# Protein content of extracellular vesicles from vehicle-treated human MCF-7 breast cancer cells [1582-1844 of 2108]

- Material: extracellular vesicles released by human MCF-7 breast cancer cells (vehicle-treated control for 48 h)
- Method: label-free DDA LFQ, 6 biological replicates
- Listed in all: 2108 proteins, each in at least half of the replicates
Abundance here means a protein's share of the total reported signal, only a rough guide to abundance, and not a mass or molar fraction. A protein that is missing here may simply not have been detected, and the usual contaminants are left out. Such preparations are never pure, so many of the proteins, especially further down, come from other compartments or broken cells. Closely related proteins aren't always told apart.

| rank | gene | protein name | amount (ppm) | annotated in |
| --- | --- | --- | --- | --- |
| 1582 | FKBP2 | Peptidyl-prolyl cis-trans isomerase FKBP2 | 24 | endoplasmic reticulum |
| 1583 | SPCS1 | Signal peptidase complex subunit 1 | 24 | endoplasmic reticulum |
| 1584 | PARP4 | Protein mono-ADP-ribosyltransferase PARP4 | 24 | cytoplasm and nucleus |
| 1585 | SNX5 | Sorting nexin-5 | 24 | endosome and early endosome |
| 1586 | RAB3GAP1 | Rab3 GTPase-activating protein catalytic subunit | 24 | cytoplasm and endoplasmic reticulum |
| 1587 | ACSL1 | Long-chain-fatty-acid--CoA ligase 1 | 24 | mitochondrion and peroxisome |
| 1588 | ECE1 | Endothelin-converting enzyme 1 | 24 | cell membrane |
| 1589 | RBM14 | RNA-binding protein 14 | 23 | nucleus and nucleolus |
| 1590 | VDAC3 | Non-selective voltage-gated ion channel VDAC3 | 23 | mitochondrion and membrane |
| 1591 | SEC16A | Protein transport protein Sec16A | 23 | endoplasmic reticulum and Golgi |
| 1592 | COG4 | Conserved oligomeric Golgi complex subunit 4 | 23 | cytoplasm and cytosol |
| 1593 | ISOC1 | Isochorismatase domain-containing protein 1 | 23 |  |
| 1594 | ANKFY1 | Rabankyrin-5 | 23 | cytoplasm and endosome membrane |
| 1595 | CIB1 | Calcium and integrin-binding protein 1 | 23 | membrane and cell membrane |
| 1596 | APEH | Acylamino-acid-releasing enzyme | 23 | cytoplasm |
| 1597 | PTPRS | Receptor-type tyrosine-protein phosphatase S | 23 | cell membrane and cell projection |
| 1598 | SMU1 | WD40 repeat-containing protein SMU1 | 23 | cytoplasm and nucleus |
| 1599 | PEBP1 | Phosphatidylethanolamine-binding protein 1 | 23 | cytoplasm |
| 1600 | HMGB3 | High mobility group protein B3 | 23 | nucleus and chromosome |
| 1601 | TSFM | Elongation factor Ts, mitochondrial | 23 | mitochondrion |
| 1602 | MT-ATP8 | ATP synthase F(0) complex subunit 8 | 23 | mitochondrion |
| 1603 | DCTN4 | Dynactin subunit 4 | 23 | cytoplasm and cytoskeleton |
| 1604 | SMARCD2 | SWI/SNF-related matrix-associated actin-dependent regulator of chromatin subfamily D member 2 | 23 | nucleus |
| 1605 | ARL3 | ADP-ribosylation factor-like protein 3 | 23 | Golgi and cytoplasm |
| 1606 | ADSL | Adenylosuccinate lyase | 23 |  |
| 1607 | ALYREF | THO complex subunit 4 | 23 | nucleus and cytoplasm |
| 1608 | KLRG2 | Killer cell lectin-like receptor subfamily G member 2 | 23 | membrane |
| 1609 | BOLA2 | BolA-like protein 2 | 23 | cytoplasm and nucleus |
| 1610 | PDGFRL | Platelet-derived growth factor receptor-like protein | 23 | secreted |
| 1611 | CUL2 | Cullin-2 | 23 | nucleus |
| 1612 | ADK | Adenosine kinase | 22 | nucleus and cytoplasm |
| 1613 | COPS8 | COP9 signalosome complex subunit 8 | 22 | cytoplasm and nucleus |
| 1614 | GYS1 | Glycogen [starch] synthase, muscle | 22 |  |
| 1615 | MCCC1 | Methylcrotonoyl-CoA carboxylase subunit alpha, mitochondrial | 22 | mitochondrion |
| 1616 | POP1 | Ribonucleases P/MRP protein subunit POP1 | 22 | nucleus and nucleolus |
| 1617 | EIF2B1 | Translation initiation factor eIF2B subunit alpha | 22 | cytoplasm and cytosol |
| 1618 | THOC6 | THO complex subunit 6 | 22 | nucleus |
| 1619 | GMPR2 | GMP reductase 2 | 22 |  |
| 1620 | SLC25A12 | Electrogenic aspartate/glutamate antiporter SLC25A12, mitochondrial | 22 | mitochondrion |
| 1621 | BLVRA | Biliverdin reductase A | 22 | cytoplasm and cytosol |
| 1622 | SNX1 | Sorting nexin-1 | 22 | endosome membrane and Golgi |
| 1623 | TLN1 | Talin-1 | 22 | cell projection and ruffle membrane |
| 1624 | SLC6A6 | Sodium- and chloride-dependent taurine transporter | 22 | cell membrane |
| 1625 | GOLGB1 | Golgin subfamily B member 1 | 22 | Golgi |
| 1626 | PRPF31 | U4/U6 small nuclear ribonucleoprotein Prp31 | 22 | nucleus and cajal body |
| 1627 | TXNDC17 | Thioredoxin domain-containing protein 17 | 21 | cytoplasm |
| 1628 | NTMT1 | N-terminal Xaa-Pro-Lys N-methyltransferase 1 | 21 | nucleus |
| 1629 | GLRX5 | Glutaredoxin-related protein 5, mitochondrial | 21 | mitochondrion |
| 1630 | PRKAG1/PRKAG2 | 5'-AMP-activated protein kinase subunit gamma-1 | 21 |  |
| 1631 | PBXIP1 | Pre-B-cell leukemia transcription factor-interacting protein 1 | 21 | cytoplasm and cytoskeleton |
| 1632 | DDX24 | ATP-dependent RNA helicase DDX24 | 21 | cytoplasm and nucleus |
| 1633 | TCERG1 | Transcription elongation regulator 1 | 21 | nucleus |
| 1634 | BID | BH3-interacting domain death agonist | 21 | cytoplasm and mitochondrion |
| 1635 | PHLDA3 | Pleckstrin homology-like domain family A member 3 | 21 | cytoplasm and membrane |
| 1636 | NPLOC4 | Nuclear protein localization protein 4 homolog | 21 | cytoplasm and cytosol |
| 1637 | GMFB | Glia maturation factor beta | 21 |  |
| 1638 | H1-2 | Histone H1.2 | 21 | nucleus and chromosome |
| 1639 | IPO4 | Importin-4 | 21 | cytoplasm and nucleus |
| 1640 | EXOC6B | Exocyst complex component 6B | 21 |  |
| 1641 | TRAPPC3 | Trafficking protein particle complex subunit 3 | 21 | Golgi and endoplasmic reticulum |
| 1642 | CYRIB | CYFIP-related Rac1 interactor B | 21 | membrane and mitochondrion |
| 1643 | SPTLC1 | Serine palmitoyltransferase 1 | 21 | endoplasmic reticulum |
| 1644 | ALDH1L1 | Cytosolic 10-formyltetrahydrofolate dehydrogenase | 21 | cytoplasm and cytosol |
| 1645 | CEACAM5 | Cell adhesion molecule CEACAM5 | 21 | cell membrane and apical cell membrane |
| 1646 | RO60 | RNA-binding protein RO60 | 21 | cytoplasm |
| 1647 | CTSB | Cathepsin B | 21 | lysosome and melanosome |
| 1648 | SDF2L1 | Stromal cell-derived factor 2-like protein 1 | 20 | endoplasmic reticulum |
| 1649 | H2AX | Histone H2AX | 20 | nucleus and chromosome |
| 1650 | HSDL1 | Inactive hydroxysteroid dehydrogenase-like protein 1 | 20 | mitochondrion |
| 1651 | PMPCA | Mitochondrial-processing peptidase subunit alpha | 20 | mitochondrion |
| 1652 | DAGLB | Diacylglycerol lipase-beta | 20 | cell membrane |
| 1653 | INPPL1 | Phosphatidylinositol 3,4,5-trisphosphate 5-phosphatase 2 | 20 | cytoplasm and cytosol |
| 1654 | SLC25A13 | Electrogenic aspartate/glutamate antiporter SLC25A13, mitochondrial | 20 | mitochondrion |
| 1655 | TPP2 | Tripeptidyl-peptidase 2 | 20 | cytoplasm and nucleus |
| 1656 | ACOT1/ACOT6/ACOT2 | Acyl-coenzyme A thioesterase 1 | 20 | cytoplasm and cytosol |
| 1657 | GOLPH3 | Golgi phosphoprotein 3 | 20 | Golgi and mitochondrion |
| 1658 | CFB | Complement factor B | 20 | secreted and cell surface |
| 1659 | SRRM2 | Serine/arginine repetitive matrix protein 2 | 20 | nucleus |
| 1660 | RHOG | Rho-related GTP-binding protein RhoG | 20 | cell membrane |
| 1661 | PREP | Prolyl endopeptidase | 20 | cytoplasm |
| 1662 | SLC38A2 | Sodium-coupled neutral amino acid symporter 2 | 20 | cell membrane |
| 1663 | PPP5C | Serine/threonine-protein phosphatase 5 | 20 | nucleus and cytoplasm |
| 1664 | GLOD4 | Glyoxalase domain-containing protein 4 | 19 | mitochondrion |
| 1665 | STEAP3 | Metalloreductase STEAP3 | 19 | endosome membrane |
| 1666 | IDH3G | Isocitrate dehydrogenase [NAD] subunit gamma, mitochondrial | 19 | mitochondrion |
| 1667 | PSMB8 | Proteasome subunit beta type-8 | 19 | cytoplasm and nucleus |
| 1668 | WFS1 | Wolframin | 19 | endoplasmic reticulum and cytoplasmic vesicle |
| 1669 | HSPBP1 | Hsp70-binding protein 1 | 19 |  |
| 1670 | PIP4K2C | Phosphatidylinositol 5-phosphate 4-kinase type-2 gamma | 19 | endoplasmic reticulum and cytoplasm |
| 1671 | INF2 | Inverted formin-2 | 19 | cytoplasm and perinuclear region |
| 1672 | SLC12A7 | Solute carrier family 12 member 7 | 19 | cell membrane |
| 1673 | WASHC5 | WASH complex subunit 5 | 19 | cytoplasm and cytosol |
| 1674 | EIF2B4 | Translation initiation factor eIF2B subunit delta | 19 | cytoplasm and cytosol |
| 1675 | ABCG2 | Broad substrate specificity ATP-binding cassette transporter ABCG2 | 19 | cell membrane and apical cell membrane |
| 1676 | IDE | Insulin-degrading enzyme | 19 | cytoplasm and cytosol |
| 1677 | SDHB | Succinate dehydrogenase [ubiquinone] iron-sulfur subunit, mitochondrial | 19 | mitochondrion |
| 1678 | IDH1 | Isocitrate dehydrogenase [NADP] cytoplasmic | 19 | cytoplasm and cytosol |
| 1679 | FUS | RNA-binding protein FUS | 19 | nucleus |
| 1680 | SDC2 | Syndecan-2 | 19 | membrane |
| 1681 | CTSH | Pro-cathepsin H | 19 | lysosome |
| 1682 | ACOT9 | Acyl-coenzyme A thioesterase 9, mitochondrial | 19 | mitochondrion |
| 1683 | SCAMP1 | Secretory carrier-associated membrane protein 1 | 18 | Golgi and recycling endosome membrane |
| 1684 | SOD2 | Superoxide dismutase [Mn], mitochondrial | 18 | mitochondrion |
| 1685 | ERBB2 | Receptor tyrosine-protein kinase erbB-2 | 18 | cell membrane and cell projection |
| 1686 | SLC19A1 | Reduced folate transporter | 18 | cell membrane and apical cell membrane |
| 1687 | PPP2CB | Serine/threonine-protein phosphatase 2A catalytic subunit beta isoform | 18 | cytoplasm and nucleus |
| 1688 | RABGGTA | Geranylgeranyl transferase type-2 subunit alpha | 18 |  |
| 1689 | ATP6V1G1 | V-type proton ATPase subunit G 1 | 18 | apical cell membrane |
| 1690 | SUPT6H | Transcription elongation factor SPT6 | 18 | nucleus |
| 1691 | MTX1 | Metaxin-1 | 18 | membrane and mitochondrion |
| 1692 | CKAP5 | Cytoskeleton-associated protein 5 | 18 | cytoplasm and cytoskeleton |
| 1693 | DNMT1 | DNA (cytosine-5)-methyltransferase 1 | 18 | nucleus |
| 1694 | SDF4 | 45 kDa calcium-binding protein | 18 | Golgi and cytoplasm |
| 1695 | DNM1L | Dynamin-1-like protein | 18 | cytoplasm and cytosol |
| 1696 | CYB5B | Cytochrome b5 type B | 18 | mitochondrion |
| 1697 | SVIL | Supervillin | 18 | cell membrane and cytoplasm |
| 1698 | G5E5H7 |  | 18 |  |
| 1699 | DSG4 | Desmoglein-4 | 18 | cell membrane and cell junction |
| 1700 | PTMA | Prothymosin alpha | 18 | nucleus |
| 1701 | HMGCS1 | Hydroxymethylglutaryl-CoA synthase, cytoplasmic | 18 | cytoplasm |
| 1702 | MYO5A | Unconventional myosin-Va | 17 |  |
| 1703 | VAC14 | Protein VAC14 homolog | 17 | endosome membrane and microsome membrane |
| 1704 | COL4A1/COL4A5 | Collagen alpha-1(IV) chain | 17 | secreted and extracellular space |
| 1705 | CDK11A/CDK11B | Cyclin-dependent kinase 11A | 17 | cytoplasm and nucleus |
| 1706 | ATP11C | Phospholipid-transporting ATPase IG | 17 | cell membrane and endoplasmic reticulum |
| 1707 | STK26/STK25 | Serine/threonine-protein kinase 26 | 17 | cytoplasm and Golgi |
| 1708 | P4HA1 | Prolyl 4-hydroxylase subunit alpha-1 | 17 | endoplasmic reticulum |
| 1709 | NPC2 | NPC intracellular cholesterol transporter 2 | 17 | secreted and endoplasmic reticulum |
| 1710 | STXBP2 | Syntaxin-binding protein 2 | 17 |  |
| 1711 | TUBB6 | Tubulin beta-6 chain | 17 | cytoplasm and cytoskeleton |
| 1712 | FAM98A | Protein FAM98A | 17 |  |
| 1713 | OSTF1 | Osteoclast-stimulating factor 1 | 17 | cytoplasm |
| 1714 | NEU1 | Sialidase-1 | 17 | lysosome and cell membrane |
| 1715 | DBNL | Drebrin-like protein | 17 | cytoplasm and cytoskeleton |
| 1716 | CTPS2 | CTP synthase 2 | 17 |  |
| 1717 | PIEZO1 | Piezo-type mechanosensitive ion channel component 1 | 17 | endoplasmic reticulum and cell membrane |
| 1718 | NUMB | Protein numb homolog | 17 | cell membrane and endosome membrane |
| 1719 | GNPDA1 | Glucosamine-6-phosphate deaminase 1 | 17 | cytoplasm |
| 1720 | WDR77 | Methylosome protein WDR77 | 17 | nucleus and cytoplasm |
| 1721 | PLCB3 | 1-phosphatidylinositol 4,5-bisphosphate phosphodiesterase beta-3 | 17 | cytoplasm and membrane |
| 1722 | RALY | RNA-binding protein Raly | 16 | nucleus |
| 1723 | HARS1 | Histidine--tRNA ligase, cytoplasmic | 16 | cytoplasm |
| 1724 | TKFC | Triokinase/FMN cyclase | 16 |  |
| 1725 | FLVCR2 | Choline/ethanolamine transporter FLVCR2 | 16 | cell membrane and mitochondrion |
| 1726 | XPNPEP1 | Xaa-Pro aminopeptidase 1 | 16 | cytoplasm and cytosol |
| 1727 | LONP1 | Lon protease homolog, mitochondrial | 16 | mitochondrion |
| 1728 | CHMP5 | Charged multivesicular body protein 5 | 16 | cytoplasm and cytosol |
| 1729 | GPC4 | Glypican-4 | 16 | cell membrane and secreted |
| 1730 | NAPRT | Nicotinate phosphoribosyltransferase | 16 | cytoplasm and cytosol |
| 1731 | SCAMP2 | Secretory carrier-associated membrane protein 2 | 16 | Golgi and recycling endosome membrane |
| 1732 | CLIC4 | Chloride intracellular channel protein 4 | 16 | cytoplasm and cytoskeleton |
| 1733 | LRP1 | Prolow-density lipoprotein receptor-related protein 1 | 16 | cell membrane and membrane |
| 1734 | EXOC3 | Exocyst complex component 3 | 16 | cytoplasm and perinuclear region |
| 1735 | GUSB | Beta-glucuronidase | 16 | lysosome |
| 1736 | TRMT112 | Multifunctional methyltransferase subunit TRM112-like protein | 16 | nucleus and nucleoplasm |
| 1737 | TUBG1/TUBG2 | Tubulin gamma-1 chain | 16 | cytoplasm and cytoskeleton |
| 1738 | NDUFA5 | NADH dehydrogenase [ubiquinone] 1 alpha subcomplex subunit 5 | 16 | mitochondrion |
| 1739 | PELP1 | Proline-, glutamic acid- and leucine-rich protein 1 | 16 | nucleus and nucleolus |
| 1740 | PLCG1 | 1-phosphatidylinositol 4,5-bisphosphate phosphodiesterase gamma-1 | 16 | cell projection and lamellipodium |
| 1741 | PARD6B | Partitioning defective 6 homolog beta | 16 | cytoplasm and cell membrane |
| 1742 | MACROD1 | ADP-ribose glycohydrolase MACROD1 | 16 | nucleus |
| 1743 | BCAT2 | Branched-chain-amino-acid aminotransferase, mitochondrial | 15 | mitochondrion |
| 1744 | ZNF185 | Zinc finger protein 185 | 15 | cytoplasm and cytoskeleton |
| 1745 | CUL4B | Cullin-4B | 15 | cytoplasm and nucleus |
| 1746 | TGOLN2 | Trans-Golgi network integral membrane protein 2 | 15 | cell membrane and Golgi |
| 1747 | MCM7 | DNA replication licensing factor MCM7 | 15 | nucleus and chromosome |
| 1748 | BPNT1 | 3'(2'),5'-bisphosphate nucleotidase 1 | 15 |  |
| 1749 | TSG101 | Tumor susceptibility gene 101 protein | 15 | cytoplasm and early endosome membrane |
| 1750 | BCAM | Basal cell adhesion molecule | 15 | cell membrane |
| 1751 | TBCD | Tubulin-specific chaperone D | 15 | cell junction and tight junction |
| 1752 | NMT1 | Glycylpeptide N-tetradecanoyltransferase 1 | 15 | cytoplasm and cytosol |
| 1753 | SNX3 | Sorting nexin-3 | 15 | early endosome and cytoplasmic vesicle |
| 1754 | RCN2 | Reticulocalbin-2 | 15 | endoplasmic reticulum |
| 1755 | RRP12 | RRP12-like protein | 15 | nucleus and nucleolus |
| 1756 | GCA | Grancalcin | 15 | cytoplasm and cytoplasmic granule membrane |
| 1757 | USP32/USP6 | Ubiquitin carboxyl-terminal hydrolase 32 | 15 | Golgi |
| 1758 | SPATS2L | SPATS2-like protein | 15 | cytoplasm and nucleus |
| 1759 | MATN2 | Matrilin-2 | 15 | secreted |
| 1760 | RAE1 | mRNA export factor RAE1 | 15 | cytoplasm and nucleus |
| 1761 | COLGALT1 | Procollagen galactosyltransferase 1 | 15 | endoplasmic reticulum |
| 1762 | ZDHHC20 | Palmitoyltransferase ZDHHC20 | 15 | Golgi and cell membrane |
| 1763 | DNAJA3 | DnaJ homolog subfamily A member 3, mitochondrial | 15 | mitochondrion and cytoplasm |
| 1764 | CMPK1 | UMP-CMP kinase | 15 | nucleus and cytoplasm |
| 1765 | TATDN1 | Deoxyribonuclease TATDN1 | 15 | nucleus |
| 1766 | ADRM1 | Proteasomal ubiquitin receptor ADRM1 | 15 | cytoplasm and nucleus |
| 1767 | RAP2C | Ras-related protein Rap-2c | 14 | cytoplasm and recycling endosome membrane |
| 1768 | DDAH2 | Putative hydrolase DDAH2 | 14 | cytoplasm and mitochondrion |
| 1769 | FAM162A | Protein FAM162A | 14 | mitochondrion |
| 1770 | ADPGK | ADP-dependent glucokinase | 14 | secreted |
| 1771 | MPZL2 | Myelin protein zero-like protein 2 | 14 | membrane |
| 1772 | STAG2 | Cohesin subunit SA-2 | 14 | nucleus and chromosome |
| 1773 | LARP1 | La-related protein 1 | 14 | cytoplasm and cytoplasmic granule |
| 1774 | NDUFS3 | NADH dehydrogenase [ubiquinone] iron-sulfur protein 3, mitochondrial | 14 | mitochondrion |
| 1775 | SLC5A6 | Sodium-dependent multivitamin transporter | 14 | cell membrane and apical cell membrane |
| 1776 | ABCD3 | ATP-binding cassette sub-family D member 3 | 14 | peroxisome |
| 1777 | NDUFB9 | NADH dehydrogenase [ubiquinone] 1 beta subcomplex subunit 9 | 14 | mitochondrion |
| 1778 | CHMP2A | Charged multivesicular body protein 2a | 14 | late endosome membrane and nucleus |
| 1779 | CHST14 | Carbohydrate sulfotransferase 14 | 14 | Golgi |
| 1780 | DNAJC13 | DnaJ homolog subfamily C member 13 | 14 | early endosome and early endosome membrane |
| 1781 | CD58 | Lymphocyte function-associated antigen 3 | 14 | cell membrane |
| 1782 | TJP1 | Tight junction protein 1 | 14 | cell membrane and cell junction |
| 1783 | NUDT5 | ADP-sugar pyrophosphatase | 14 | nucleus |
| 1784 | ADSS2 | Adenylosuccinate synthetase isozyme 2 | 14 | cytoplasm and mitochondrion |
| 1785 | JAK1 | Tyrosine-protein kinase JAK1 | 14 | endomembrane system |
| 1786 | GCSH | Glycine cleavage system H protein, mitochondrial | 14 | mitochondrion |
| 1787 | BUD31 | Protein BUD31 homolog | 14 | nucleus |
| 1788 | CLIP1 | CAP-Gly domain-containing linker protein 1 | 14 | cytoplasm and cytoskeleton |
| 1789 | ACBD3 | Golgi resident protein GCP60 | 14 | Golgi and mitochondrion |
| 1790 | COG6 | Conserved oligomeric Golgi complex subunit 6 | 14 | Golgi |
| 1791 | EMC7 | Endoplasmic reticulum membrane protein complex subunit 7 | 14 | endoplasmic reticulum |
| 1792 | VPS53 | Vacuolar protein sorting-associated protein 53 homolog | 14 | Golgi and endosome membrane |
| 1793 | GALNT7 | N-acetylgalactosaminyltransferase 7 | 14 | Golgi |
| 1794 | PRKCD | Protein kinase C delta type | 14 | cytoplasm and perinuclear region |
| 1795 | ALG5 | Dolichyl-phosphate beta-glucosyltransferase | 14 | endoplasmic reticulum |
| 1796 | SYNJ2BP | Synaptojanin-2-binding protein | 14 | mitochondrion |
| 1797 | YIPF4 | Protein YIPF4 | 14 | Golgi |
| 1798 | UBA2 | SUMO-activating enzyme subunit 2 | 13 | cytoplasm and nucleus |
| 1799 | PREB | Guanine nucleotide-exchange factor SEC12 | 13 | endoplasmic reticulum and nucleus |
| 1800 | MRPS7 | Small ribosomal subunit protein uS7m | 13 | mitochondrion |
| 1801 | APOL2 | Apolipoprotein L2 | 13 | cytoplasm |
| 1802 | CSNK2A2 | Casein kinase II subunit alpha' | 13 | nucleus and cytoplasm |
| 1803 | EMC4 | ER membrane protein complex subunit 4 | 13 | endoplasmic reticulum |
| 1804 | MTDH | Protein LYRIC | 13 | endoplasmic reticulum and nucleus |
| 1805 | GSS | Glutathione synthetase | 13 |  |
| 1806 | SPRYD4 | SPRY domain-containing protein 4 | 13 |  |
| 1807 | AP3S1 | AP-3 complex subunit sigma-1 | 13 | Golgi and cytoplasmic vesicle membrane |
| 1808 | NLN | Neurolysin, mitochondrial | 13 | mitochondrion and cytoplasm |
| 1809 | PICALM | Phosphatidylinositol-binding clathrin assembly protein | 13 | cell membrane and membrane |
| 1810 | MAP2K3/MAP2K6 | Dual specificity mitogen-activated protein kinase kinase 3 | 13 |  |
| 1811 | TOP2A | DNA topoisomerase 2-alpha | 13 | cytoplasm and nucleus |
| 1812 | PRKAA1 | 5'-AMP-activated protein kinase catalytic subunit alpha-1 | 13 | cytoplasm and nucleus |
| 1813 | CPSF2 | Cleavage and polyadenylation specificity factor subunit 2 | 13 | nucleus |
| 1814 | HDGFL3 | Hepatoma-derived growth factor-related protein 3 | 13 | nucleus |
| 1815 | ATXN3 | Ataxin-3 | 13 |  |
| 1816 | ICAM1 | Intercellular adhesion molecule 1 | 13 | membrane |
| 1817 | MAPRE2 | Microtubule-associated protein RP/EB family member 2 | 13 | cytoplasm and cytoskeleton |
| 1818 | RPS6KA1 | Ribosomal protein S6 kinase alpha-1 | 13 | nucleus and cytoplasm |
| 1819 | SEH1L | Nucleoporin SEH1 | 12 | chromosome and centromere |
| 1820 | VTI1B | Vesicle transport through interaction with t-SNAREs homolog 1B | 12 | early endosome membrane and late endosome membrane |
| 1821 | ABCC5 | ATP-binding cassette sub-family C member 5 | 12 | basolateral cell membrane and Golgi |
| 1822 | YKT6 | Synaptobrevin homolog YKT6 | 12 | cytoplasm and cytosol |
| 1823 | KDM1A | Lysine-specific histone demethylase 1A | 12 | nucleus and chromosome |
| 1824 | MAN2A1 | Alpha-mannosidase 2 | 12 | Golgi |
| 1825 | BCAP29 | B-cell receptor-associated protein 29 | 12 | endoplasmic reticulum |
| 1826 | AP3M1 | AP-3 complex subunit mu-1 | 12 | Golgi and cytoplasmic vesicle membrane |
| 1827 | LNPK | Endoplasmic reticulum junction formation protein lunapark | 12 | endoplasmic reticulum |
| 1828 | ENPP1 | Ectonucleotide pyrophosphatase/phosphodiesterase family member 1 | 12 | cell membrane and basolateral cell membrane |
| 1829 | DHRS7B | Dehydrogenase/reductase SDR family member 7B | 12 | endoplasmic reticulum |
| 1830 | EMC6 | ER membrane protein complex subunit 6 | 12 | endoplasmic reticulum |
| 1831 | THOC1 | THO complex subunit 1 | 12 | nucleus and nucleoplasm |
| 1832 | NOC2L | Nucleolar complex protein 2 homolog | 12 | nucleus and nucleoplasm |
| 1833 | LNPEP | Leucyl-cystinyl aminopeptidase | 12 | cell membrane and secreted |
| 1834 | ADAM15 | Disintegrin and metalloproteinase domain-containing protein 15 | 12 | endomembrane system and cell junction |
| 1835 | DOCK7 | Dedicator of cytokinesis protein 7 | 12 | cell projection and axon |
| 1836 | EPS15L1 | Epidermal growth factor receptor substrate 15-like 1 | 12 | cell membrane and nucleus |
| 1837 | DNAJC3 | DnaJ homolog subfamily C member 3 | 12 | endoplasmic reticulum |
| 1838 | DCTPP1 | dCTP pyrophosphatase 1 | 12 | mitochondrion and nucleus |
| 1839 | PCSK1N | ProSAAS | 12 | secreted and Golgi |
| 1840 | EMC3 | ER membrane protein complex subunit 3 | 12 | endoplasmic reticulum |
| 1841 | PRPF38A | Pre-mRNA-splicing factor 38A | 12 | nucleus |
| 1842 | SNRPB2 | U2 small nuclear ribonucleoprotein B'' | 12 | nucleus |
| 1843 | VPS11 | Vacuolar protein sorting-associated protein 11 homolog | 12 | endosome and late endosome membrane |
| 1844 | MSH6 | DNA mismatch repair protein Msh6 | 11 | nucleus and chromosome |